== XTH7 Probable xyloglucan endotransglucosylase/hydrolase protein 7, Arabidopsis thaliana ==

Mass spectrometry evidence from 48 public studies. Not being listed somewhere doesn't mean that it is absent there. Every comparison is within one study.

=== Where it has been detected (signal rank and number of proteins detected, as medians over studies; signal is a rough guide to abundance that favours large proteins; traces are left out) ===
• leaf epidermis (Arabidopsis thaliana with Fusarium graminearum)  #230 of 3600 (1 study)
• leaf epidermis  #240 of 3700 (1 study)
• rosette  #520 of 3800 (3 studies, 430 to 1100)
• shoot  #760 of 4400 (5 studies, 530 to 1300)
• leaf  #630 of 2700 (10 studies, middle half 450 to 1000)
• seedling  #1100 of 4300 (17 studies, middle half 790 to 1400)
• whole plant  #1300 of 4600 (5 studies, 750 to 2000)
• seedling (Arabidopsis thaliana with Actinacidiphila cocklensis)  #1100 of 2400 (1 study)
• seedling (Arabidopsis thaliana with Actinacidiphila bryophytorum)  #1100 of 2400 (1 study)
• root  #3300 of 5700 (2 studies, 2100 to 4500)

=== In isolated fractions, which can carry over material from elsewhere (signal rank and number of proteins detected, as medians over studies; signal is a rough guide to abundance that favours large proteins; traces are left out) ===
• leaf, apoplastic fluid  #61 of 1300 (1 study)
• leaf apoplast, apoplastic fluid (Arabidopsis thaliana with Albugo laibachii)  #140 of 2000 (1 study)
• leaf apoplast, apoplastic fluid  #120 of 1400 (2 studies, 13 to 220)
• leaf, cell wall  #170 of 2300 (1 study)
• leaf apoplast, apoplastic fluid (Arabidopsis thaliana with Albugo candida)  #170 of 2000 (1 study)
• rosette, apoplast  #150 of 820 (1 study)
• leaf, ammonium sulfate fraction  #320 of 1300 (1 study)

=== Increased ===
• 12 h white light vs 0 h (etiolated) [whole seedlings of Arabidopsis thaliana Col-0 grown 3 days in the dark]: 2.4-fold (n=3)
• 24 h white light vs 0 h (etiolated) [whole seedlings of Arabidopsis thaliana Col-0 grown 3 days in the dark]: 3.7-fold (n=3)
• 48 h white light vs 0 h (etiolated) [whole seedlings of Arabidopsis thaliana Col-0 grown 3 days in the dark]: 6.1-fold (n=3)
• 72 h white light vs 0 h (etiolated) [whole seedlings of Arabidopsis thaliana Col-0 grown 3 days in the dark]: 7.3-fold (n=3)
• 96 h white light vs 0 h (etiolated) [whole seedlings of Arabidopsis thaliana Col-0 grown 3 days in the dark]: 6.5-fold (n=3)
• lincomycin vs untreated, in Col-0 [6-day-old Arabidopsis thaliana Col-0 seedlings]: 1.8-fold (n=3)

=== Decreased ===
• ciaf1-1 mutant vs wild type Col-0 [leaves of mature rosette of Arabidopsis thaliana]: 1.6-fold (n=2)
• iron deficiency vs control [rosette leaves of hydroponically grown Arabidopsis thaliana Col-0 plants]: 1.6-fold (n=4)
• pNHP1 line vs wild type [leaves of 28-day-old Arabidopsis thaliana plants]: 3-fold (n=3)
• pNHP2 line vs wild type [leaves of 28-day-old Arabidopsis thaliana plants]: 3-fold (n=3)
• cold acclimation vs non-acclimated [apoplastic cell wall-associated proteins extracted with CaCl2 from rosettes of Arabidopsis thaliana accession Col-0]: 3.1-fold (n=4)
• cold acclimation vs non-acclimated [apoplastic cell wall-associated proteins extracted with CaCl2 from rosettes of Arabidopsis thaliana accession N14]: 3.3-fold (n=4)
• cycloheximide (24 h) vs no cycloheximide (24 h), wild type [15-day-old Arabidopsis thaliana Col-0 seedlings grown on MS agar with 1% sucrose]: 1.9-fold (n=5)
• var1-1 mutant vs wild type, under cold stress at 12 °C [whole Arabidopsis thaliana plants]: 4.2-fold (n=3)
• carbon starvation vs control with carbon [Arabidopsis thaliana Col-0 plants]: 1.5-fold (n=4)
• carbon starvation vs control with carbon, in atg5 knockout [Arabidopsis thaliana plants]: 1.5-fold (n=4)
• nitrogen starvation vs control with nitrogen, in atg5 knockout [Arabidopsis thaliana plants]: 1.6-fold (n=4)
• carbon starvation vs control with carbon, in atg7 knockout [Arabidopsis thaliana plants]: 1.7-fold (n=4); this study has 2 more such comparisons

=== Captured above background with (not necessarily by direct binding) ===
• K48-linked tetraubiquitin pull-down vs monoubiquitin [pull-downs from leaves of four-week-old Arabidopsis thaliana plants 24 h after spraying with 0.5 mM salicylic acid]: quantified only in K48 chains (n=3)
• M1-linked tetraubiquitin pull-down vs monoubiquitin [pull-downs from leaves of four-week-old Arabidopsis thaliana plants 24 h after spraying with 0.5 mM salicylic acid]: quantified only in M1 chains (n=3)
• FLAG-tagged wild-type HSP70-1 pull-down vs untagged control [anti-FLAG pull-downs from roots of Arabidopsis thaliana fei1fei2 seedlings]: 2-fold (n=6)